Effect of prenatal rapamycin on metabolites in proximal tubule cells of newborn Tsc1-deficient mice

Mice lacking Tsc1 in Six2-positive nephron progenitors have hyperactive mTORC1 in proximal tubule cells and develop kidney cysts before birth. Their mothers received the mTORC1 inhibitor rapamycin or vehicle during late pregnancy. Proximal tubule cells were then sorted by prominin-1 from the pups' kidneys at birth. Both groups lack Tsc1, so the comparison isolates the effect of mTORC1 inhibition.

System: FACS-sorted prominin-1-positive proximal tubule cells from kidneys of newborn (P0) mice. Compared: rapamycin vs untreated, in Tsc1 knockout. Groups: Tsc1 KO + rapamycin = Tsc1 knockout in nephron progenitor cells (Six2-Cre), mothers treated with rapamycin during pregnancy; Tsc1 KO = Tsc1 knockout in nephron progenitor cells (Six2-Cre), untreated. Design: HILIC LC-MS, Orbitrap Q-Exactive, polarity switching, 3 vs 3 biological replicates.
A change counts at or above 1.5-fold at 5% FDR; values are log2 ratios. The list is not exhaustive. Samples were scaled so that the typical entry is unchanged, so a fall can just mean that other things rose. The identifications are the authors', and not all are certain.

Of 56 compounds tested, 2 were higher and 6 lower in “Tsc1 KO + rapamycin” than in “Tsc1 KO”.

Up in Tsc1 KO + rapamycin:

| molecule | log2 fold change | q |
| --- | --- | --- |
| Adenosine | +1.4 | 0.02 |
| Aminoadipic acid | +1.2 | 0.005 |

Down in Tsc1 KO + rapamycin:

| metabolite | log2 fold change | q |
| --- | --- | --- |
| N-Acetylaspartic acid | -1.7 | 0.01 |
| Glycine | -0.9 | 0.04 |
| Pyroglutamic acid | -0.9 | 0.03 |
| Citrulline | -0.7 | 0.02 |
| Tryptophan | -0.6 | 0.02 |
| CAR 2:0 | -0.6 | 0.02 |

Citrulline and N-acetylaspartic acid fall with rapamycin, moving back toward wild-type levels. Citrulline feeds arginine synthesis, the pathway the study links to cyst growth. Adenosine and aminoadipic acid rise. Rapamycin reached the pups through the mother, so some effects may be systemic rather than cell-intrinsic.